Sus scrofa UFC1 (Ubiquitin-fold modifier-conjugating enzyme 1) [A0A4X1VSC7]

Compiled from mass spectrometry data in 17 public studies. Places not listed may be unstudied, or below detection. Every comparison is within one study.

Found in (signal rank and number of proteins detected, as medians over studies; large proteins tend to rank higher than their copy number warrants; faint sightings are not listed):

* pancreas — no. 620 of 6500 (2 studies, 620 to 630)
* liver — no. 890 of 5600 (1 study)
* pancreatic ductal organoids — no. 1500 of 8300 (1 study)
* lung — no. 1600 of 4600 (1 study)
* cerebral cortex — no. 1800 of 4600 (1 study)
* oocytes — no. 1200 of 1700 (1 study)
* longissimus dorsi muscle — no. 2000 of 5100 (1 study)
* pituitary gland — no. 2400 of 6400 (1 study)
* cecum — no. 1900 of 3500 (1 study)
* caudate nucleus — no. 2300 of 5100 (1 study)
* left ventricle — no. 2400 of 5000 (1 study)
* right ventricle — no. 2400 of 5000 (1 study)
* peripheral blood mononuclear cells — no. 1800 of 2800 (1 study)
* stomach pylorus — no. 1900 of 3000 (1 study)
* heart left ventricle — no. 2100 of 3500 (1 study)
* lung — no. 3000 of 6100 (1 study)
* jejunum — no. 2300 of 3500 (1 study)
* lung lower lobe — no. 2200 of 3200 (1 study)
* right atrium — no. 2800 of 5200 (1 study)
* left atrium — no. 2900 of 5200 (1 study)

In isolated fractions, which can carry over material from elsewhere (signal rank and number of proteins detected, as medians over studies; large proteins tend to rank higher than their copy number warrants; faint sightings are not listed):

* kidney, cytosol — no. 320 of 1600 (1 study)
* seminal plasma, extracellular vesicles — no. 380 of 1700 (1 study)

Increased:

* longissimus dorsi muscle of large-body Lijiang pigs | 6 months vs 0 months old, large-body Lijiang pigs | 1.7× (n=3)